## Xenopus tropicalis usp10 (Ubiquitin carboxyl-terminal hydrolase)

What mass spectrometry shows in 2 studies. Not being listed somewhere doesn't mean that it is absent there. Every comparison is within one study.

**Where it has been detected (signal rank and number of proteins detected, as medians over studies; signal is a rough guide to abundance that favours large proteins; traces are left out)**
• embryo | rank 560 of 1900 (1 study)
• toe tip with claw | rank 1100 of 2100 (1 study)
• toe tip | rank 1300 of 2300 (1 study)
• back skin | rank 1400 of 2100 (1 study)